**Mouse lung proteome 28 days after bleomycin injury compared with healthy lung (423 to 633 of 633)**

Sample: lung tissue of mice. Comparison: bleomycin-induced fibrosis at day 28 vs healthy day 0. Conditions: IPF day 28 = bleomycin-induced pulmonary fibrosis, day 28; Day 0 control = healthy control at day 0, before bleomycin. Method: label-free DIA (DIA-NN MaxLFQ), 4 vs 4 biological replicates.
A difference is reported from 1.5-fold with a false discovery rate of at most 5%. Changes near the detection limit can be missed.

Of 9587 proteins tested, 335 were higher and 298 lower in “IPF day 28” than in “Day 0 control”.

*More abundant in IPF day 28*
* Mlec (Malectin): 1.7-fold, q=0.002
* Lrrc8c (Volume-regulated anion channel subunit LRRC8C): 1.7-fold, q=0.007
* Smurf1 (E3 ubiquitin-protein ligase SMURF1): 1.7-fold, q=0.04
* Khdrbs3 (KH domain-containing, RNA-binding, signal transduction-associated protein 3): 1.7-fold, q=0.02
* Spint1 (Kunitz-type protease inhibitor 1): 1.7-fold, q=0.05
* Vav1 (Proto-oncogene vav): 1.7-fold, q=0.02
* Postn (Periostin): 1.7-fold, q=0.03
* Galns (N-acetylgalactosamine-6-sulfatase): 1.7-fold, q=0.007
* Rnaset2a/Rnaset2b (Ribonuclease T2-A): 1.7-fold, q=0.02
* Lgals3 (Galectin-3): 1.7-fold, q=0.05
* Ctsl (Procathepsin L): 1.7-fold, q=0.009
* Adcy7 (Adenylate cyclase type 7): 1.7-fold, q=0.01
* Fbln1 (Fibulin-1): 1.7-fold, q=0.01
* Slc41a1 (Solute carrier family 41 member 1): 1.7-fold, q=0.03
* Ctsa (Lysosomal protective protein): 1.7-fold, q=0.006
* Timp2 (Metalloproteinase inhibitor 2): 1.7-fold, q=0.01
* Tbxas1 (Thromboxane-A synthase): 1.7-fold, q=0.01
* Hs2st1 (Heparan sulfate 2-O-sulfotransferase 1): 1.7-fold, q=0.007
* Pstpip1 (Proline-serine-threonine phosphatase-interacting protein 1): 1.7-fold, q=0.02
* Hexa (Beta-hexosaminidase subunit alpha): 1.7-fold, q=0.03
* St3gal4 (CMP-N-acetylneuraminate-beta-galactosamide-alpha-2,3-sialyltransferase 4): 1.7-fold, q=0.04
* Krt18 (Keratin, type I cytoskeletal 18): 1.7-fold, q=0.007
* Ogfod3 (2-oxoglutarate and iron-dependent oxygenase domain-containing protein 3): 1.7-fold, q=0.01
* Inhca (Inhibitor of carbonic anhydrase): 1.7-fold, q=0.009
* Fgd2 (FYVE, RhoGEF and PH domain-containing protein 2): 1.7-fold, q=0.02
* Cstb (Cystatin-B): 1.7-fold, q=0.04
* Galc (Galactocerebrosidase): 1.6-fold, q=0.007
* Ly75 (Lymphocyte antigen 75): 1.6-fold, q=0.02
* Ces1c (Carboxylesterase 1C): 1.6-fold, q=0.01
* Prcp (Lysosomal Pro-X carboxypeptidase): 1.6-fold, q=0.01
* Npl (N-acetylneuraminate lyase): 1.6-fold, q=0.02
* Nhlrc3 (NHL repeat-containing protein 3): 1.6-fold, q=0.03
* Mapk13 (Mitogen-activated protein kinase 13): 1.6-fold, q=0.02
* Mlkl (Mixed lineage kinase domain-like protein): 1.6-fold, q=0.02
* Man2a2 (Alpha-mannosidase 2x): 1.6-fold, q=0.007
* Plod3 (Multifunctional procollagen lysine hydroxylase and glycosyltransferase LH3): 1.6-fold, q=0.02
* Fndc3b (Fibronectin type III domain-containing protein 3B): 1.6-fold, q=0.05
* Fzd2 (Frizzled-2): 1.6-fold, q=0.01
* Tf (Serotransferrin): 1.6-fold, q=0.01
* Arhgap30 (Rho GTPase-activating protein 30): 1.6-fold, q=0.01
* Ikbip (Inhibitor of nuclear factor kappa-B kinase-interacting protein): 1.6-fold, q=0.04
* Aldh18a1 (Delta-1-pyrroline-5-carboxylate synthase): 1.6-fold, q=0.05
* Rem1 (GTP-binding protein REM 1): 1.6-fold, q=0.02
* Ptprc (Receptor-type tyrosine-protein phosphatase C): 1.6-fold, q=0.01
* Fth1 (Ferritin heavy chain): 1.6-fold, q=0.03
* Tmem104 (Transmembrane protein 104): 1.6-fold, q=0.04
* Gpx7 (Glutathione peroxidase 7): 1.6-fold, q=0.02
* Ctps1 (CTP synthase 1): 1.6-fold, q=0.006
* Ahsg (Alpha-2-HS-glycoprotein): 1.6-fold, q=0.02
* Lbp (Lipopolysaccharide-binding protein): 1.6-fold, q=0.03
* Apoa4 (Apolipoprotein A-IV): 1.6-fold, q=0.04
* Slc35b2 (Adenosine 3'-phospho 5'-phosphosulfate transporter 1): 1.6-fold, q=0.008
* Pld4 (5'-3' exonuclease PLD4): 1.6-fold, q=0.04
* Cdc34 (Ubiquitin-conjugating enzyme E2 R1): 1.6-fold, q=0.009
* Plod1 (Procollagen-lysine,2-oxoglutarate 5-dioxygenase 1): 1.6-fold, q=0.02
* Gas7 (Growth arrest-specific protein 7): 1.6-fold, q=0.009
* Naglu (Naglu): 1.6-fold, q=0.009
* Pycard (Apoptosis-associated speck-like protein containing a CARD): 1.6-fold, q=0.04
* Casp1 (Caspase-1): 1.6-fold, q=0.01
* Gnptab (N-acetylglucosamine-1-phosphotransferase subunits alpha/beta): 1.6-fold, q=0.02
* Csf1r (Macrophage colony-stimulating factor 1 receptor): 1.6-fold, q=0.01
* Tram2 (Translocating chain-associated membrane protein 2): 1.6-fold, q=0.03
* Plbd1 (Phospholipase B-like 1): 1.6-fold, q=0.01
* Inf2 (Inverted formin-2): 1.6-fold, q=0.03
* Slc27a6 (Long-chain fatty acid transport protein 6): 1.6-fold, q=0.02
* Noa1 (Nitric oxide-associated protein 1): 1.6-fold, q=0.04
* Grn (Progranulin): 1.6-fold, q=0.04
* Serpina1d (Alpha-1-antitrypsin 1-4): 1.6-fold, q=0.02
* Glipr2 (Golgi-associated plant pathogenesis-related protein 1): 1.6-fold, q=0.005
* Dnajb14 (DnaJ homolog subfamily B member 14): 1.6-fold, q=0.008
* Slc7a2 (Cationic amino acid transporter 2): 1.6-fold, q=0.05
* Ncf2 (Neutrophil cytosol factor 2): 1.6-fold, q=0.03
* Dpp7 (Dipeptidyl peptidase 2): 1.6-fold, q=0.02
* Hebp1 (Heme-binding protein 1): 1.6-fold, q=0.03
* F12 (Coagulation factor XII): 1.6-fold, q=0.02
* Cpped1 (Serine/threonine-protein phosphatase CPPED1): 1.6-fold, q=0.02
* Bak1 (Bcl-2 homologous antagonist/killer): 1.6-fold, q=0.008
* Cd44 (CD44 antigen): 1.6-fold, q=0.02
* Lamp2 (Lysosome-associated membrane glycoprotein 2): 1.6-fold, q=0.02
* Dnase2 (Deoxyribonuclease-2-alpha): 1.6-fold, q=0.03
* St3gal1 (CMP-N-acetylneuraminate-beta-galactosamide-alpha-2,3-sialyltransferase 1): 1.6-fold, q=0.02
* Ifit1 (Antiviral innate immune response effector IFIT1): 1.6-fold, q=0.01
* Cybb (NADPH oxidase 2): 1.6-fold, q=0.05
* Hmcn1 (Hemicentin-1): 1.6-fold, q=0.02
* Lrp2 (Low-density lipoprotein receptor-related protein 2): 1.6-fold, q=0.04
* Glb1l (Beta-galactosidase-1-like protein): 1.6-fold, q=0.03
* Sgpl1 (Sphingosine-1-phosphate lyase 1): 1.5-fold, q=0.02
* Cfd (Complement factor D): 1.5-fold, q=0.01
* Fat1 (FAT atypical cadherin 1): 1.5-fold, q=0.006
* Sesn2 (Sestrin-2): 1.5-fold, q=0.04
* Sgsh (N-sulfoglucosamine sulfohydrolase): 1.5-fold, q=0.04
* Slc38a7 (Sodium-coupled neutral amino acid transporter 7): 1.5-fold, q=0.02
* Dpt (Dermatopontin): 1.5-fold, q=0.01
* Bgn (Biglycan): 1.5-fold, q=0.04
* Lap3 (Cytosol aminopeptidase): 1.5-fold, q=0.006
* Apoh (Beta-2-glycoprotein 1): 1.5-fold, q=0.02
* Slc17a5 (Sialin): 1.5-fold, q=0.02
* Rab19 (Ras-related protein Rab-19): 1.5-fold, q=0.03
* Fcer1g (High affinity immunoglobulin epsilon receptor subunit gamma): 1.5-fold, q=0.01
* Gas6 (Growth arrest-specific protein 6): 1.5-fold, q=0.01
* Capg (Macrophage-capping protein): 1.5-fold, q=0.009
* Plg (Plasminogen): 1.5-fold, q=0.02
* Enpp1 (Ectonucleotide pyrophosphatase/phosphodiesterase family member 1): 1.5-fold, q=0.04
* Golm1 (Golgi membrane protein 1): 1.5-fold, q=0.02
* Pgam5 (Serine/threonine-protein phosphatase PGAM5, mitochondrial): 1.5-fold, q=0.05
* Sdcbp (Syntenin-1): 1.5-fold, q=0.02
* Cp (Ceruloplasmin): 1.5-fold, q=0.02
* Ttyh2 (Protein tweety homolog 2): 1.5-fold, q=0.04
* Itga5 (Integrin alpha-5): 1.5-fold, q=0.03
* Manba (Beta-mannosidase): 1.5-fold, q=0.003
* Alb (Albumin): 1.5-fold, q=0.05
* Itih2 (Inter-alpha-trypsin inhibitor heavy chain H2): 1.5-fold, q=0.03
* Emilin1 (EMILIN-1): 1.5-fold, q=0.03
* Col18a1 (Collagen alpha-1(XVIII) chain): 1.5-fold, q=0.04
* Cpb2 (Carboxypeptidase B2): 1.5-fold, q=0.04
* Zbp1 (Z-DNA-binding protein 1): 1.5-fold, q=0.02
* Clec10a (C-type lectin domain family 10 member A): 1.5-fold, q=0.01
* Dock2 (Dedicator of cytokinesis protein 2): 1.5-fold, q=0.02
* Lamc2 (Laminin subunit gamma-2): 1.5-fold, q=0.009
* Susd2 (Sushi domain-containing protein 2): 1.5-fold, q=0.04
* Loxl1 (Lysyl oxidase homolog 1): 1.5-fold, q=0.04
* Prelp (Prolargin): 1.5-fold, q=0.009
* Tpp1 (Tripeptidyl-peptidase 1): 1.5-fold, q=0.04
* Cd84 (SLAM family member 5): 1.5-fold, q=0.02

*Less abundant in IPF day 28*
* Yap1 (Transcriptional coactivator YAP1): 1.6-fold, q=0.02
* Pkp2 (Plakophilin-2): 1.6-fold, q=0.01
* Carmil1 (F-actin-uncapping protein LRRC16A): 1.6-fold, q=0.008
* Stard13 (StAR-related lipid transfer protein 13): 1.6-fold, q=0.01
* Dhcr24 (Delta(24)-sterol reductase): 1.6-fold, q=0.04
* Dlg3 (Disks large homolog 3): 1.6-fold, q=0.02
* Wwp1 (NEDD4-like E3 ubiquitin-protein ligase WWP1): 1.6-fold, q=0.02
* Daam2 (Disheveled-associated activator of morphogenesis 2): 1.6-fold, q=0.01
* Jam3 (Junctional adhesion molecule C): 1.6-fold, q=0.02
* Dab2ip (Disabled homolog 2-interacting protein): 1.6-fold, q=0.02
* Acaa2 (3-ketoacyl-CoA thiolase, mitochondrial): 1.6-fold, q=0.03
* Mgst1 (Microsomal glutathione S-transferase 1): 1.6-fold, q=0.02
* Igfbp3 (Insulin-like growth factor-binding protein 3): 1.6-fold, q=0.02
* Pals1 (Protein PALS1): 1.6-fold, q=0.02
* Plpp1 (Phospholipid phosphatase 1): 1.6-fold, q=0.03
* Auh (Methylglutaconyl-CoA hydratase, mitochondrial): 1.6-fold, q=0.02
* Caskin2 (Caskin-2): 1.6-fold, q=0.01
* Ehd2 (EH domain-containing protein 2): 1.6-fold, q=0.02
* Prkca (Protein kinase C alpha type): 1.6-fold, q=0.008
* Sytl4 (Synaptotagmin-like protein 4): 1.6-fold, q=0.01
* Nipsnap2 (Protein NipSnap homolog 2): 1.6-fold, q=0.03
* Pxn (Paxillin): 1.6-fold, q=0.01
* Arhgap21 (Rho GTPase-activating protein 21): 1.6-fold, q=0.02
* Fmo5 (Flavin-containing monooxygenase 5): 1.6-fold, q=0.04
* Atp2a3 (Sarcoplasmic/endoplasmic reticulum calcium ATPase 3): 1.6-fold, q=0.01
* Rasgrp2 (RAS guanyl-releasing protein 2): 1.6-fold, q=0.02
* Rasip1 (Ras-interacting protein 1): 1.6-fold, q=0.009
* Gstk1 (Glutathione S-transferase kappa 1): 1.6-fold, q=0.02
* Slc2a3 (Solute carrier family 2, facilitated glucose transporter member 3): 1.6-fold, q=0.04
* Acot2 (Acyl-coenzyme A thioesterase 2, mitochondrial): 1.6-fold, q=0.01
* Parva (Alpha-parvin): 1.6-fold, q=0.02
* Epn2 (Epsin-2): 1.6-fold, q=0.04
* Adgrl3 (Adhesion G protein-coupled receptor L3): 1.6-fold, q=0.04
* Igf2bp2 (Insulin-like growth factor 2 mRNA-binding protein 2): 1.6-fold, q=0.03
* Anks1 (Ankyrin repeat and SAM domain containing 1): 1.6-fold, q=0.01
* Sod1 (Superoxide dismutase [Cu-Zn]): 1.6-fold, q=0.01
* Cavin1 (Caveolae-associated protein 1): 1.6-fold, q=0.03
* Cdc42bpg (Serine/threonine-protein kinase MRCK gamma): 1.6-fold, q=0.03
* Wtip (Wilms tumor protein 1-interacting protein): 1.6-fold, q=0.01
* Abcc3 (ATP-binding cassette sub-family C member 3): 1.6-fold, q=0.01
* Mcc (Mutated in colorectal cancers): 1.6-fold, q=0.03
* Ifitm2 (Interferon-induced transmembrane protein 2): 1.6-fold, q=0.02
* Nherf2 (Na(+)/H(+) exchange regulatory cofactor NHE-RF2): 1.6-fold, q=0.02
* Ctnnd2 (Catenin delta-2): 1.6-fold, q=0.05
* Gab1 (GRB2-associated-binding protein 1): 1.6-fold, q=0.04
* Akap12 (A-kinase anchor protein 12): 1.6-fold, q=0.04
* Ushbp1 (Harmonin-binding protein USHBP1): 1.5-fold, q=0.02
* Magi3 (Membrane-associated guanylate kinase, WW and PDZ domain-containing protein 3): 1.5-fold, q=0.04
* Sntb1 (Beta-1-syntrophin): 1.5-fold, q=0.02
* Adrb1 (Beta-1 adrenergic receptor): 1.5-fold, q=0.04
* Cd47 (Leukocyte surface antigen CD47): 1.5-fold, q=0.03
* Sorbs1 (Sorbin and SH3 domain-containing protein 1): 1.5-fold, q=0.007
* Rmdn2 (Regulator of microtubule dynamics protein 2): 1.5-fold, q=0.02
* Phactr2 (Phosphatase and actin regulator): 1.5-fold, q=0.03
* Mapt (Microtubule-associated protein tau): 1.5-fold, q=0.03
* Rrm2b (Ribonucleoside-diphosphate reductase subunit M2 B): 1.5-fold, q=0.03
* Slc29a1 (Equilibrative nucleoside transporter 1): 1.5-fold, q=0.01
* Ilk (Scaffold protein ILK): 1.5-fold, q=0.006
* Osbpl6 (Oxysterol-binding protein-related protein 6): 1.5-fold, q=0.02
* Aldh5a1 (Succinate-semialdehyde dehydrogenase, mitochondrial): 1.5-fold, q=0.03
* Zc2hc1a (Zinc finger C2HC domain-containing protein 1A): 1.5-fold, q=0.02
* Arap3 (Arf-GAP with Rho-GAP domain, ANK repeat and PH domain-containing protein 3): 1.5-fold, q=0.01
* Gprin3 (G protein-regulated inducer of neurite outgrowth 3): 1.5-fold, q=0.03
* Gng5 (Guanine nucleotide-binding protein G(I)/G(S)/G(O) subunit gamma-5): 1.5-fold, q=0.04
* Ampd3 (AMP deaminase 3): 1.5-fold, q=0.01
* Plscr4 (Phospholipid scramblase 4): 1.5-fold, q=0.01
* Rras2 (Ras-related protein R-Ras2): 1.5-fold, q=0.009
* Pdxk (Pyridoxal kinase): 1.5-fold, q=0.02
* Hspa12b (Heat shock 70 kDa protein 12B): 1.5-fold, q=0.02
* Rab27b (Ras-related protein Rab-27B): 1.5-fold, q=0.02
* Magi1 (Membrane-associated guanylate kinase, WW and PDZ domain-containing protein 1): 1.5-fold, q=0.01
* Mindy2 (Ubiquitin carboxyl-terminal hydrolase MINDY-2): 1.5-fold, q=0.03
* Arhgef15 (Rho guanine nucleotide exchange factor 15): 1.5-fold, q=0.009
* Itpkb (Kinase): 1.5-fold, q=0.03
* Kdr (Vascular endothelial growth factor receptor 2): 1.5-fold, q=0.01
* Limch1 (LIM and calponin homology domains-containing protein 1): 1.5-fold, q=0.04
* Pnp2 (Purine nucleoside phosphorylase): 1.5-fold, q=0.02
* Gatd3 (Glutamine amidotransferase-like class 1 domain-containing protein 3, mitochondrial): 1.5-fold, q=0.01
* Usp6nl (USP6 N-terminal-like protein): 1.5-fold, q=0.02
* Kbtbd11 (Kelch repeat and BTB domain-containing protein 11): 1.5-fold, q=0.009
* Npr2 (Atrial natriuretic peptide receptor 2): 1.5-fold, q=0.01
* Arhgap31 (Rho GTPase-activating protein 31): 1.5-fold, q=0.01
* Frmd4b (FERM domain-containing protein 4B): 1.5-fold, q=0.02
* Kank3 (KN motif and ankyrin repeat domain-containing protein 3): 1.5-fold, q=0.02
* Cisd3 (CDGSH iron-sulfur domain-containing protein 3, mitochondrial): 1.5-fold, q=0.03
* Idh2 (Isocitrate dehydrogenase [NADP], mitochondrial): 1.5-fold, q=0.02
* Cnn3 (Calponin-3): 1.5-fold, q=0.02